## PF3D7_1432700 protein-L-isoaspartate(D-aspartate) O-methyltransferase in Plasmodium falciparum

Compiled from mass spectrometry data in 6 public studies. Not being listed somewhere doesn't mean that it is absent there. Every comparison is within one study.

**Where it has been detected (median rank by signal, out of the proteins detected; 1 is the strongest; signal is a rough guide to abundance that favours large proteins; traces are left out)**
  stage V gametocytes	no. 470 of 2300 (1 study)
  cultured cells	no. 1500 of 3800 (2 studies, 1200 to 1800)
  asexual blood stage (Plasmodium falciparum with Homo sapiens)	no. 2000 of 5900 (1 study)
  cultured cells (Plasmodium falciparum with Homo sapiens)	no. 1500 of 2600 (1 study)
  gametocytes	no. 2000 of 3300 (2 studies, 1200 to 2800)

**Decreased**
  Plasmodium falciparum IGP2 gametocytes in cultured human red blood cells | DPL deletion vs wild type, day 9 | 1.5-fold (n=4)